== C4B63_2g779 – Present in the outer mitochondrial membrane proteome 7, Trypanosoma cruzi ==

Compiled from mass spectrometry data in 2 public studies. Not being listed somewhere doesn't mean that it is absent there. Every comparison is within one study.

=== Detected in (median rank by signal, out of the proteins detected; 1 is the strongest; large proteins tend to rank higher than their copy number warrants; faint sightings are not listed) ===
- cultured cells (Trypanosoma cruzi with Rattus norvegicus) — #1000 of 3100 (1 study)
- cultured cells — #1200 of 3200 (1 study)
- trypomastigotes — #1300 of 2300 (1 study)